**Gpaa1, Glycosylphosphatidylinositol anchor attachment 1 in Rattus norvegicus [Q6AYM8]**

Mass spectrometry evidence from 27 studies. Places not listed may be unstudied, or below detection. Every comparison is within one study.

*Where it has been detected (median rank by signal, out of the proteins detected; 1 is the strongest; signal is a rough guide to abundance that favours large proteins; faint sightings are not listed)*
biotube graft — #970 of 1600 (1 study)
Sertoli cells — #2200 of 4400 (1 study)
prostate — #2100 of 3900 (1 study)
RCS cells — #2000 of 3400 (1 study)
INS-1E cells — #3600 of 10000 (1 study)
primitive heart tube — #3100 of 7100 (1 study)
kidney — #3100 of 7300 (3 studies, 3000 to 4800)
bone marrow mesenchymal stromal cells — #3200 of 7300 (1 study)
R28 cells — #2500 of 4200 (1 study)
spermatocytes — #2600 of 4300 (1 study)
glomerulus — #3100 of 6200 (1 study)
heart primordium — #3500 of 7200 (1 study)
testis — #3100 of 5600 (1 study)
spermatids — #2700 of 4200 (1 study)
kidney tubules — #3200 of 5900 (1 study)
hippocampus — #3800 of 8000 (3 studies, 2600 to 5600)
frontal cortex — #3000 of 4800 (1 study)
INS-1 cells — #3000 of 5000 (1 study)
atrial cardiomyocytes — #2800 of 4400 (1 study)
spinal cord — #3600 of 6900 (2 studies, 3400 to 3700)
NR8383 cells — #3600 of 6000 (1 study)
cultured neuronal cells — #4000 of 6300 (1 study)
heart — #4200 of 6700 (1 study)
neurointermediate lobe of pituitary — #4700 of 7400 (2 studies, 4500 to 4800)

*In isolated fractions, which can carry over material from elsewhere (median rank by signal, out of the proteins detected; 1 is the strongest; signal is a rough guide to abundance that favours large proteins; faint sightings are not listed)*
L6 myoblasts, membranes — #940 of 6200 (1 study)
INS-1E cells, membranes — #1700 of 9300 (1 study)

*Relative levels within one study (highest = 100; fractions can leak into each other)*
fractions of INS-1E cells: membranes 100, whole 37, nucleus 19

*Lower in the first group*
7-day myotubes vs undifferentiated myoblasts [membrane-enriched fraction of rat L6 myoblast cell line differentiated into myotubes]: 1.7-fold (n=3)

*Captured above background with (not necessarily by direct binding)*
UV crosslinking vs no UV, after pacSph labelling [streptavidin pull-downs of pacSph-labelled sphingolipid-protein complexes from Sgpl1-knockout rat Ins1E cells]: 4-fold (n=4, technical repeats)

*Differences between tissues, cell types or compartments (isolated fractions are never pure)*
membrane fraction vs total lysate [Rattus norvegicus INS-1E cells]: 2.2-fold higher (n=3)
nucleus vs total lysate [Rattus norvegicus INS-1E cells]: 2-fold lower (n=3)